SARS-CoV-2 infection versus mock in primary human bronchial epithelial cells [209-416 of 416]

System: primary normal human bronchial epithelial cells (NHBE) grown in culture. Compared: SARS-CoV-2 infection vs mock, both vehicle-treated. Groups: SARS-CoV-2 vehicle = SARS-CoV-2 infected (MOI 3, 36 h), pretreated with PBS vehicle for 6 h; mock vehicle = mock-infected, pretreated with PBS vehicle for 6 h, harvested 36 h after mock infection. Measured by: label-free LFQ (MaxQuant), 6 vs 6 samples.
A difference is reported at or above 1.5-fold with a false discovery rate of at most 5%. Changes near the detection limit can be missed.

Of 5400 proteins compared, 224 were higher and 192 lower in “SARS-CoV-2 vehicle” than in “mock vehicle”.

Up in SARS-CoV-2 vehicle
{"symbol": "TMCC3", "protein name": "Transmembrane and coiled-coil domain protein 3", "fold": "2x", "replicates agreeing": "6/6"}
{"symbol": "SDR16C5", "protein name": "Epidermal retinol dehydrogenase 2", "fold": "2x", "replicates agreeing": "6/6"}
{"symbol": "DNAJC17", "protein name": "DnaJ homolog subfamily C member 17", "fold": "2x", "replicates agreeing": "4/5"}
{"symbol": "LSR", "protein name": "Lipolysis-stimulated lipoprotein receptor", "fold": "2x", "replicates agreeing": "6/6"}
{"symbol": "SLC44A2", "protein name": "Choline transporter-like protein 2", "fold": "2x", "replicates agreeing": "6/6"}
{"symbol": "SERPINE1", "protein name": "Plasminogen activator inhibitor 1", "fold": "2x", "replicates agreeing": "6/6"}
{"symbol": "KRT8", "protein name": "Keratin, type II cytoskeletal 8", "fold": "2x", "replicates agreeing": "6/6"}
{"symbol": "LBH", "protein name": "Protein LBH", "fold": "2x", "replicates agreeing": "4/5"}
{"symbol": "ISG20", "protein name": "Interferon-stimulated gene 20 kDa protein", "fold": "2x", "replicates agreeing": "6/6"}
{"symbol": "PXDN", "protein name": "Peroxidasin homolog", "fold": "2x", "replicates agreeing": "6/6"}
{"symbol": "CDC42EP2", "protein name": "Cdc42 effector protein 2", "fold": "2x", "replicates agreeing": "6/6"}
{"symbol": "WBP2", "protein name": "WW domain-binding protein 2", "fold": "1.9x", "replicates agreeing": "6/6"}
{"symbol": "CTSH", "protein name": "Pro-cathepsin H", "fold": "1.9x", "replicates agreeing": "5/5"}
{"symbol": "LMO7", "protein name": "LIM domain only protein 7", "fold": "1.9x", "replicates agreeing": "6/6"}
{"symbol": "C6orf132", "protein name": "Uncharacterized protein C6orf132", "fold": "1.9x", "replicates agreeing": "6/6"}
{"symbol": "GALNT5", "protein name": "Polypeptide N-acetylgalactosaminyltransferase 5", "fold": "1.9x", "replicates agreeing": "6/6"}
{"symbol": "SMURF2", "protein name": "E3 ubiquitin-protein ligase SMURF2", "fold": "1.9x", "replicates agreeing": "5/6"}
{"symbol": "COX17", "protein name": "Cytochrome c oxidase copper chaperone", "fold": "1.9x", "replicates agreeing": "6/6"}
{"symbol": "SAA1", "protein name": "Serum amyloid A-1 protein", "fold": "1.9x", "replicates agreeing": "6/6"}
{"symbol": "USP6NL", "protein name": "USP6 N-terminal-like protein", "fold": "1.9x", "replicates agreeing": "6/6"}
{"symbol": "HELZ2", "protein name": "3'-5' exoribonuclease HELZ2", "fold": "1.9x", "replicates agreeing": "6/6"}
{"symbol": "HMOX1", "protein name": "Heme oxygenase 1", "fold": "1.9x", "replicates agreeing": "6/6"}
{"symbol": "KRT18", "protein name": "Keratin, type I cytoskeletal 18", "fold": "1.9x", "replicates agreeing": "6/6"}
{"symbol": "CRB3", "protein name": "Protein crumbs homolog 3", "fold": "1.9x", "replicates agreeing": "6/6"}
{"symbol": "GOLPH3", "protein name": "Golgi phosphoprotein 3", "fold": "1.8x", "replicates agreeing": "5/6"}
{"symbol": "MRPL55", "protein name": "Large ribosomal subunit protein mL55", "fold": "1.8x", "replicates agreeing": "6/6"}
{"symbol": "SLC6A14", "protein name": "Sodium- and chloride-dependent neutral and basic amino acid transporter B(0+)", "fold": "1.8x", "replicates agreeing": "5/6"}
{"symbol": "CCDC134", "protein name": "Coiled-coil domain-containing protein 134", "fold": "1.8x", "replicates agreeing": "6/6"}
{"symbol": "SERPINB9", "protein name": "Serpin B9", "fold": "1.8x", "replicates agreeing": "6/6"}
{"symbol": "SCD5", "protein name": "Stearoyl-CoA desaturase 5", "fold": "1.8x", "replicates agreeing": "6/6"}
{"symbol": "UBTD2", "protein name": "Ubiquitin domain-containing protein 2", "fold": "1.8x", "replicates agreeing": "3/3"}
{"symbol": "TERF2IP", "protein name": "Telomeric repeat-binding factor 2-interacting protein 1", "fold": "1.8x", "replicates agreeing": "5/5"}
{"symbol": "HACD2", "protein name": "Very-long-chain (3R)-3-hydroxyacyl-CoA dehydratase 2", "fold": "1.8x", "replicates agreeing": "6/6"}
{"symbol": "MCFD2", "protein name": "Multiple coagulation factor deficiency protein 2", "fold": "1.8x", "replicates agreeing": "6/6"}
{"symbol": "RAB11FIP1", "protein name": "Rab11 family-interacting protein 1", "fold": "1.8x", "replicates agreeing": "6/6"}
{"symbol": "CDC42EP1", "protein name": "Cdc42 effector protein 1", "fold": "1.8x", "replicates agreeing": "6/6"}
{"symbol": "TINAGL1", "protein name": "Tubulointerstitial nephritis antigen-like", "fold": "1.8x", "replicates agreeing": "6/6"}
{"symbol": "KLK10", "protein name": "Kallikrein-10", "fold": "1.8x", "replicates agreeing": "5/6"}
{"symbol": "ENY2", "protein name": "Transcription and mRNA export factor ENY2", "fold": "1.8x", "replicates agreeing": "6/6"}
{"symbol": "NPC2", "protein name": "NPC intracellular cholesterol transporter 2", "fold": "1.8x", "replicates agreeing": "6/6"}
{"symbol": "CORO1A", "protein name": "Coronin-1A", "fold": "1.8x", "replicates agreeing": "6/6"}
{"symbol": "GLIPR2", "protein name": "Golgi-associated plant pathogenesis-related protein 1", "fold": "1.8x", "replicates agreeing": "5/5"}
{"symbol": "ANXA11", "protein name": "Annexin A11", "fold": "1.7x", "replicates agreeing": "6/6"}
{"symbol": "TTC9", "protein name": "Tetratricopeptide repeat protein 9A", "fold": "1.7x", "replicates agreeing": "6/6"}
{"symbol": "ACOX3", "protein name": "Peroxisomal acyl-coenzyme A oxidase 3", "fold": "1.7x", "replicates agreeing": "6/6"}
{"symbol": "INTS1", "protein name": "Integrator complex subunit 1", "fold": "1.7x", "replicates agreeing": "6/6"}
{"symbol": "KIFC3", "protein name": "Kinesin-like protein KIFC3", "fold": "1.7x", "replicates agreeing": "6/6"}
{"symbol": "SOX8/SOX9", "protein name": "Transcription factor SOX-8", "fold": "1.7x", "replicates agreeing": "5/6"}
{"symbol": "MID1", "protein name": "E3 ubiquitin-protein ligase Midline-1", "fold": "1.7x", "replicates agreeing": "6/6"}
{"symbol": "TMF1", "protein name": "TATA element modulatory factor", "fold": "1.7x", "replicates agreeing": "5/6"}
{"symbol": "TGFB2", "protein name": "Transforming growth factor beta-2 proprotein", "fold": "1.7x", "replicates agreeing": "6/6"}
{"symbol": "GRB7", "protein name": "Growth factor receptor-bound protein 7", "fold": "1.7x", "replicates agreeing": "6/6"}
{"symbol": "RBM47", "protein name": "RNA-binding protein 47", "fold": "1.7x", "replicates agreeing": "6/6"}
{"symbol": "MARCKSL1", "protein name": "MARCKS-related protein", "fold": "1.7x", "replicates agreeing": "6/6"}
{"symbol": "TEAD1", "protein name": "Transcriptional enhancer factor TEF-1", "fold": "1.7x", "replicates agreeing": "6/6"}
{"symbol": "RAB4B", "protein name": "Ras-related protein Rab-4B", "fold": "1.7x", "replicates agreeing": "5/5"}
{"symbol": "LPIN1", "protein name": "Phosphatidate phosphatase LPIN1", "fold": "1.7x", "replicates agreeing": "6/6"}
{"symbol": "CYBA", "protein name": "Cytochrome b-245 light chain", "fold": "1.7x", "replicates agreeing": "6/6"}
{"symbol": "INPP4B", "protein name": "Inositol polyphosphate 4-phosphatase type II", "fold": "1.7x", "replicates agreeing": "6/6"}
{"symbol": "ANKRD22", "protein name": "Ankyrin repeat domain-containing protein 22", "fold": "1.7x", "replicates agreeing": "5/6"}
{"symbol": "TICAM1", "protein name": "TIR domain-containing adapter molecule 1", "fold": "1.7x", "replicates agreeing": "6/6"}
{"symbol": "OAT", "protein name": "Ornithine aminotransferase, mitochondrial", "fold": "1.7x", "replicates agreeing": "6/6"}
{"symbol": "GNE", "protein name": "Bifunctional UDP-N-acetylglucosamine 2-epimerase/N-acetylmannosamine kinase", "fold": "1.7x", "replicates agreeing": "6/6"}
{"symbol": "RBM25", "protein name": "RNA-binding protein 25", "fold": "1.7x", "replicates agreeing": "6/6"}
{"symbol": "SERPINB1", "protein name": "Leukocyte elastase inhibitor", "fold": "1.7x", "replicates agreeing": "6/6"}
{"symbol": "ICMT", "protein name": "Protein-S-isoprenylcysteine O-methyltransferase", "fold": "1.7x", "replicates agreeing": "5/6"}
{"symbol": "GLRX", "protein name": "Glutaredoxin-1", "fold": "1.6x", "replicates agreeing": "6/6"}
{"symbol": "PEAR1", "protein name": "Platelet endothelial aggregation receptor 1", "fold": "1.6x", "replicates agreeing": "6/6"}
{"symbol": "OCLN", "protein name": "Occludin", "fold": "1.6x", "replicates agreeing": "6/6"}
{"symbol": "ESRP2", "protein name": "Epithelial splicing regulatory protein 2", "fold": "1.6x", "replicates agreeing": "5/6"}
{"symbol": "ERBIN", "protein name": "Erbin", "fold": "1.6x", "replicates agreeing": "6/6"}
{"symbol": "RASA1", "protein name": "Ras GTPase-activating protein 1", "fold": "1.6x", "replicates agreeing": "6/6"}
{"symbol": "TPD52L1", "protein name": "Tumor protein D53", "fold": "1.6x", "replicates agreeing": "5/6"}
{"symbol": "BCAR3", "protein name": "Breast cancer anti-estrogen resistance protein 3", "fold": "1.6x", "replicates agreeing": "6/6"}
{"symbol": "TNIP1", "protein name": "TNFAIP3-interacting protein 1", "fold": "1.6x", "replicates agreeing": "6/6"}
{"symbol": "DLG3", "protein name": "Disks large homolog 3", "fold": "1.6x", "replicates agreeing": "6/6"}
{"symbol": "EPB41L5", "protein name": "Band 4.1-like protein 5", "fold": "1.6x", "replicates agreeing": "6/6"}
{"symbol": "ARHGEF2", "protein name": "Rho guanine nucleotide exchange factor 2", "fold": "1.6x", "replicates agreeing": "6/6"}
{"symbol": "ARHGAP29", "protein name": "Rho GTPase-activating protein 29", "fold": "1.6x", "replicates agreeing": "5/6"}
{"symbol": "NUDT12", "protein name": "NAD-capped RNA hydrolase NUDT12", "fold": "1.6x", "replicates agreeing": "6/6"}
{"symbol": "MAFF", "protein name": "Transcription factor MafF", "fold": "1.6x", "replicates agreeing": "5/5"}
{"symbol": "DDAH1", "protein name": "N(G),N(G)-dimethylarginine dimethylaminohydrolase 1", "fold": "1.6x", "replicates agreeing": "6/6"}
{"symbol": "NHERF2", "protein name": "Na(+)/H(+) exchange regulatory cofactor NHE-RF2", "fold": "1.6x", "replicates agreeing": "6/6"}
{"symbol": "KIF13B", "protein name": "Kinesin-like protein KIF13B", "fold": "1.6x", "replicates agreeing": "6/6"}
{"symbol": "AFAP1", "protein name": "Actin filament-associated protein 1", "fold": "1.6x", "replicates agreeing": "6/6"}
{"symbol": "IL1RN", "protein name": "Interleukin-1 receptor antagonist protein", "fold": "1.6x", "replicates agreeing": "5/6"}
{"symbol": "TMEM132A", "protein name": "Transmembrane protein 132A", "fold": "1.6x", "replicates agreeing": "5/6"}
{"symbol": "RAB8B", "protein name": "Ras-related protein Rab-8B", "fold": "1.6x", "replicates agreeing": "6/6"}
{"symbol": "CLTCL1", "protein name": "Clathrin heavy chain 2", "fold": "1.6x", "replicates agreeing": "5/5"}
{"symbol": "PITPNC1", "protein name": "Cytoplasmic phosphatidylinositol transfer protein 1", "fold": "1.6x", "replicates agreeing": "5/6"}
{"symbol": "UHRF1", "protein name": "E3 ubiquitin-protein ligase UHRF1", "fold": "1.6x", "replicates agreeing": "4/4"}
{"symbol": "PHLDA2", "protein name": "Pleckstrin homology-like domain family A member 2", "fold": "1.6x", "replicates agreeing": "6/6"}
{"symbol": "MTCL1", "protein name": "Microtubule cross-linking factor 1", "fold": "1.6x", "replicates agreeing": "5/6"}
{"symbol": "KRT7", "protein name": "Keratin, type II cytoskeletal 7", "fold": "1.6x", "replicates agreeing": "6/6"}
{"symbol": "CTSS", "protein name": "Cathepsin S", "fold": "1.6x", "replicates agreeing": "5/5"}
{"symbol": "PLEKHS1", "protein name": "Pleckstrin homology domain-containing family S member 1", "fold": "1.6x", "replicates agreeing": "6/6"}
{"symbol": "SDCBP2", "protein name": "Syntenin-2", "fold": "1.6x", "replicates agreeing": "5/6"}
{"symbol": "VAMP2", "protein name": "Vesicle-associated membrane protein 2", "fold": "1.6x", "replicates agreeing": "4/4"}
{"symbol": "NDUFAB1", "protein name": "Acyl carrier protein, mitochondrial", "fold": "1.6x", "replicates agreeing": "6/6"}
{"symbol": "NFKB2", "protein name": "Nuclear factor NF-kappa-B p100 subunit", "fold": "1.6x", "replicates agreeing": "6/6"}
{"symbol": "SH3RF1", "protein name": "E3 ubiquitin-protein ligase SH3RF1", "fold": "1.6x", "replicates agreeing": "6/6"}
{"symbol": "TSC22D2", "protein name": "TSC22 domain family protein 2", "fold": "1.6x", "replicates agreeing": "6/6"}
{"symbol": "SMAP1", "protein name": "Stromal membrane-associated protein 1", "fold": "1.6x", "replicates agreeing": "6/6"}
{"symbol": "ZDHHC13", "protein name": "Palmitoyltransferase ZDHHC13", "fold": "1.6x", "replicates agreeing": "6/6"}
{"symbol": "PROSER2", "protein name": "Proline and serine-rich protein 2", "fold": "1.5x", "replicates agreeing": "6/6"}
{"symbol": "VTI1A", "protein name": "Vesicle transport through interaction with t-SNAREs homolog 1A", "fold": "1.5x", "replicates agreeing": "5/6"}
{"symbol": "PKP2", "protein name": "Plakophilin-2", "fold": "1.5x", "replicates agreeing": "6/6"}
{"symbol": "JUNB", "protein name": "Transcription factor JunB", "fold": "1.5x", "replicates agreeing": "5/6"}
{"symbol": "TMPRSS11D", "protein name": "Transmembrane protease serine 11D", "fold": "1.5x", "replicates agreeing": "6/6"}
{"symbol": "SEPHS1", "protein name": "Selenide, water dikinase 1", "fold": "1.5x", "replicates agreeing": "6/6"}
{"symbol": "TRPM6", "protein name": "Transient receptor potential cation channel subfamily M member 6", "fold": "1.5x", "replicates agreeing": "6/6"}
{"symbol": "SNAP23", "protein name": "Synaptosomal-associated protein 23", "fold": "1.5x", "replicates agreeing": "6/6"}
{"symbol": "TP53BP2", "protein name": "Apoptosis-stimulating of p53 protein 2", "fold": "1.5x", "replicates agreeing": "6/6"}
{"symbol": "PATJ", "protein name": "InaD-like protein", "fold": "1.5x", "replicates agreeing": "6/6"}
{"symbol": "MYO5B", "protein name": "Unconventional myosin-Vb", "fold": "1.5x", "replicates agreeing": "5/6"}
{"symbol": "CDH13", "protein name": "Cadherin-13", "fold": "1.5x", "replicates agreeing": "6/6"}
{"symbol": "SLC25A17", "protein name": "Peroxisomal membrane protein PMP34", "fold": "1.5x", "replicates agreeing": "6/6"}
{"symbol": "OSBPL2", "protein name": "Oxysterol-binding protein-related protein 2", "fold": "1.5x", "replicates agreeing": "6/6"}
{"symbol": "ISG15", "protein name": "Ubiquitin-like protein ISG15", "fold": "1.5x", "replicates agreeing": "5/6"}
{"symbol": "URGCP", "protein name": "Up-regulator of cell proliferation", "fold": "1.5x", "replicates agreeing": "6/6"}
{"symbol": "STAU2", "protein name": "Double-stranded RNA-binding protein Staufen homolog 2", "fold": "1.5x", "replicates agreeing": "6/6"}
{"symbol": "KIF3A", "protein name": "Kinesin-like protein KIF3A", "fold": "1.5x", "replicates agreeing": "6/6"}
{"symbol": "CCDC85C", "protein name": "Coiled-coil domain-containing protein 85C", "fold": "1.5x", "replicates agreeing": "6/6"}
{"symbol": "RBP1", "protein name": "Retinol-binding protein 1", "fold": "1.5x", "replicates agreeing": "6/6"}
{"symbol": "LSM12", "protein name": "Protein LSM12", "fold": "1.5x", "replicates agreeing": "6/6"}
{"symbol": "IMUP", "protein name": "Immortalization up-regulated protein", "fold": "1.5x", "replicates agreeing": "6/6"}

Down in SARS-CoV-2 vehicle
{"gene name": "CTDSP1/CTDSPL", "protein name": "Carboxy-terminal domain RNA polymerase II polypeptide A small phosphatase 1", "fold": "1.8x", "replicates agreeing": "6/6"}
{"gene name": "RRP1B", "protein name": "Ribosomal RNA processing protein 1 homolog B", "fold": "1.8x", "replicates agreeing": "6/6"}
{"gene name": "WFS1", "protein name": "Wolframin", "fold": "1.8x", "replicates agreeing": "5/6"}
{"gene name": "RXRA", "protein name": "Retinoic acid receptor RXR-alpha", "fold": "1.8x", "replicates agreeing": "5/5"}
{"gene name": "CAV2", "protein name": "Caveolin-2", "fold": "1.8x", "replicates agreeing": "6/6"}
{"gene name": "IGSF3", "protein name": "Immunoglobulin superfamily member 3", "fold": "1.7x", "replicates agreeing": "6/6"}
{"gene name": "FAR1", "protein name": "Fatty acyl-CoA reductase 1", "fold": "1.7x", "replicates agreeing": "5/6"}
{"gene name": "GPATCH8", "protein name": "G patch domain-containing protein 8", "fold": "1.7x", "replicates agreeing": "6/6"}
{"gene name": "PNKP", "protein name": "Bifunctional polynucleotide phosphatase/kinase", "fold": "1.7x", "replicates agreeing": "6/6"}
{"gene name": "SERPINE2", "protein name": "Glia-derived nexin", "fold": "1.7x", "replicates agreeing": "6/6"}
{"gene name": "DCAF8", "protein name": "DDB1- and CUL4-associated factor 8", "fold": "1.7x", "replicates agreeing": "5/5"}
{"gene name": "NDUFAF2", "protein name": "NADH dehydrogenase [ubiquinone] 1 alpha subcomplex assembly factor 2", "fold": "1.7x", "replicates agreeing": "6/6"}
{"gene name": "SARAF", "protein name": "Store-operated calcium entry-associated regulatory factor", "fold": "1.7x", "replicates agreeing": "4/4"}
{"gene name": "SPPL2A", "protein name": "Signal peptide peptidase-like 2A", "fold": "1.7x", "replicates agreeing": "5/6"}
{"gene name": "PI4KA", "protein name": "Phosphatidylinositol 4-kinase alpha", "fold": "1.7x", "replicates agreeing": "6/6"}
{"gene name": "STON2", "protein name": "Stonin-2", "fold": "1.7x", "replicates agreeing": "6/6"}
{"gene name": "EPHA1", "protein name": "Ephrin type-A receptor 1", "fold": "1.7x", "replicates agreeing": "5/6"}
{"gene name": "NPM3", "protein name": "Nucleoplasmin-3", "fold": "1.7x", "replicates agreeing": "6/6"}
{"gene name": "RFC2", "protein name": "Replication factor C subunit 2", "fold": "1.7x", "replicates agreeing": "5/6"}
{"gene name": "SLC16A1", "protein name": "Monocarboxylate transporter 1", "fold": "1.7x", "replicates agreeing": "6/6"}
{"gene name": "NLRX1", "protein name": "NLR family member X1", "fold": "1.7x", "replicates agreeing": "3/3"}
{"gene name": "FRMD6", "protein name": "FERM domain-containing protein 6", "fold": "1.7x", "replicates agreeing": "6/6"}
{"gene name": "GEMIN4", "protein name": "Gem-associated protein 4", "fold": "1.7x", "replicates agreeing": "6/6"}
{"gene name": "COMMD8", "protein name": "COMM domain-containing protein 8", "fold": "1.7x", "replicates agreeing": "6/6"}
{"gene name": "PTMS", "protein name": "Parathymosin", "fold": "1.7x", "replicates agreeing": "6/6"}
{"gene name": "MRPL27", "protein name": "Large ribosomal subunit protein bL27m", "fold": "1.7x", "replicates agreeing": "6/6"}
{"gene name": "ADAM17", "protein name": "Disintegrin and metalloproteinase domain-containing protein 17", "fold": "1.7x", "replicates agreeing": "6/6"}
{"gene name": "DCAF13", "protein name": "DDB1- and CUL4-associated factor 13", "fold": "1.7x", "replicates agreeing": "6/6"}
{"gene name": "NECTIN1", "protein name": "Nectin-1", "fold": "1.7x", "replicates agreeing": "6/6"}
{"gene name": "STXBP3", "protein name": "Syntaxin-binding protein 3", "fold": "1.7x", "replicates agreeing": "6/6"}
{"gene name": "PLXNB1", "protein name": "Plexin-B1", "fold": "1.7x", "replicates agreeing": "6/6"}
{"gene name": "HSPA2", "protein name": "Heat shock-related 70 kDa protein 2", "fold": "1.7x", "replicates agreeing": "5/6"}
{"gene name": "ALAS1", "protein name": "5-aminolevulinate synthase, non-specific, mitochondrial", "fold": "1.6x", "replicates agreeing": "5/6"}
{"gene name": "STARD5", "protein name": "StAR-related lipid transfer protein 5", "fold": "1.6x", "replicates agreeing": "6/6"}
{"gene name": "NTMT1", "protein name": "N-terminal Xaa-Pro-Lys N-methyltransferase 1", "fold": "1.6x", "replicates agreeing": "6/6"}
{"gene name": "RAB13", "protein name": "Ras-related protein Rab-13", "fold": "1.6x", "replicates agreeing": "6/6"}
{"gene name": "FTL", "protein name": "Ferritin light chain", "fold": "1.6x", "replicates agreeing": "6/6"}
{"gene name": "SULT1A1/SULT1A2", "protein name": "Sulfotransferase 1A1", "fold": "1.6x", "replicates agreeing": "6/6"}
{"gene name": "PHF5A", "protein name": "PHD finger-like domain-containing protein 5A", "fold": "1.6x", "replicates agreeing": "5/6"}
{"gene name": "TGFBI", "protein name": "Transforming growth factor-beta-induced protein ig-h3", "fold": "1.6x", "replicates agreeing": "6/6"}
{"gene name": "EARS2", "protein name": "Nondiscriminating glutamyl-tRNA synthetase EARS2, mitochondrial", "fold": "1.6x", "replicates agreeing": "6/6"}
{"gene name": "IREB2", "protein name": "Iron-responsive element-binding protein 2", "fold": "1.6x", "replicates agreeing": "5/5"}
{"gene name": "MCM7", "protein name": "DNA replication licensing factor MCM7", "fold": "1.6x", "replicates agreeing": "5/5"}
{"gene name": "UTP20", "protein name": "Small subunit processome component 20 homolog", "fold": "1.6x", "replicates agreeing": "6/6"}
{"gene name": "AKR1C2", "protein name": "Aldo-keto reductase family 1 member C2", "fold": "1.6x", "replicates agreeing": "5/6"}
{"gene name": "ARMC9", "protein name": "LisH domain-containing protein ARMC9", "fold": "1.6x", "replicates agreeing": "5/6"}
{"gene name": "PSIP1", "protein name": "PC4 and SFRS1-interacting protein", "fold": "1.6x", "replicates agreeing": "6/6"}
{"gene name": "EFNB1", "protein name": "Ephrin-B1", "fold": "1.6x", "replicates agreeing": "6/6"}
{"gene name": "YIPF5", "protein name": "Protein YIPF5", "fold": "1.6x", "replicates agreeing": "6/6"}
{"gene name": "NIFK", "protein name": "MKI67 FHA domain-interacting nucleolar phosphoprotein", "fold": "1.6x", "replicates agreeing": "6/6"}
{"gene name": "AKR1B10", "protein name": "Aldo-keto reductase family 1 member B10", "fold": "1.6x", "replicates agreeing": "6/6"}
{"gene name": "BCAS3", "protein name": "BCAS3 microtubule associated cell migration factor", "fold": "1.6x", "replicates agreeing": "4/4"}
{"gene name": "PPP1R2/PPP1R2B", "protein name": "Protein phosphatase inhibitor 2", "fold": "1.6x", "replicates agreeing": "5/6"}
{"gene name": "VPS51", "protein name": "Vacuolar protein sorting-associated protein 51 homolog", "fold": "1.6x", "replicates agreeing": "6/6"}
{"gene name": "GM2A", "protein name": "Ganglioside GM2 activator", "fold": "1.6x", "replicates agreeing": "6/6"}
{"gene name": "YKT6", "protein name": "Synaptobrevin homolog YKT6", "fold": "1.6x", "replicates agreeing": "6/6"}
{"gene name": "EGFR", "protein name": "Epidermal growth factor receptor", "fold": "1.6x", "replicates agreeing": "6/6"}
{"gene name": "CRYAB", "protein name": "Alpha-crystallin B chain", "fold": "1.6x", "replicates agreeing": "5/6"}
{"gene name": "SCD", "protein name": "Stearoyl-CoA desaturase", "fold": "1.6x", "replicates agreeing": "6/6"}
{"gene name": "YIF1A", "protein name": "Protein YIF1A", "fold": "1.6x", "replicates agreeing": "6/6"}
{"gene name": "SPG21", "protein name": "Maspardin", "fold": "1.6x", "replicates agreeing": "6/6"}
{"gene name": "RHOT2", "protein name": "Mitochondrial Rho GTPase 2", "fold": "1.5x", "replicates agreeing": "6/6"}
{"gene name": "HIP1", "protein name": "Huntingtin-interacting protein 1", "fold": "1.5x", "replicates agreeing": "5/5"}
{"gene name": "DCXR", "protein name": "L-xylulose reductase", "fold": "1.5x", "replicates agreeing": "6/6"}
{"gene name": "PIP4K2A", "protein name": "Phosphatidylinositol 5-phosphate 4-kinase type-2 alpha", "fold": "1.5x", "replicates agreeing": "6/6"}
{"gene name": "CAPNS2", "protein name": "Calpain small subunit 2", "fold": "1.5x", "replicates agreeing": "6/6"}
{"gene name": "SPCS3", "protein name": "Signal peptidase complex subunit 3", "fold": "1.5x", "replicates agreeing": "5/5"}
{"gene name": "DCAKD", "protein name": "Dephospho-CoA kinase domain-containing protein", "fold": "1.5x", "replicates agreeing": "6/6"}
{"gene name": "GRN", "protein name": "Progranulin", "fold": "1.5x", "replicates agreeing": "6/6"}
{"gene name": "GNPDA1", "protein name": "Glucosamine-6-phosphate deaminase 1", "fold": "1.5x", "replicates agreeing": "6/6"}
{"gene name": "GTPBP4", "protein name": "GTP-binding protein 4", "fold": "1.5x", "replicates agreeing": "6/6"}
{"gene name": "MLST8", "protein name": "Target of rapamycin complex subunit LST8", "fold": "1.5x", "replicates agreeing": "6/6"}
{"gene name": "GAA", "protein name": "Lysosomal alpha-glucosidase", "fold": "1.5x", "replicates agreeing": "6/6"}
{"gene name": "GLTP", "protein name": "Glycolipid transfer protein", "fold": "1.5x", "replicates agreeing": "6/6"}
{"gene name": "AKR1C3", "protein name": "Aldo-keto reductase family 1 member C3", "fold": "1.5x", "replicates agreeing": "6/6"}
{"gene name": "GNL2", "protein name": "Nucleolar GTP-binding protein 2", "fold": "1.5x", "replicates agreeing": "6/6"}
{"gene name": "HTRA1", "protein name": "Serine protease HTRA1", "fold": "1.5x", "replicates agreeing": "6/6"}
{"gene name": "N4BP1", "protein name": "NEDD4-binding protein 1", "fold": "1.5x", "replicates agreeing": "6/6"}
{"gene name": "RPS27L", "protein name": "Ribosomal protein eS27-like", "fold": "1.5x", "replicates agreeing": "5/5"}
{"gene name": "RLIG1", "protein name": "RNA ligase 1", "fold": "1.5x", "replicates agreeing": "6/6"}
{"gene name": "PTDSS1", "protein name": "Phosphatidylserine synthase 1", "fold": "1.5x", "replicates agreeing": "6/6"}
{"gene name": "MRTFB", "protein name": "Myocardin-related transcription factor B", "fold": "1.5x", "replicates agreeing": "6/6"}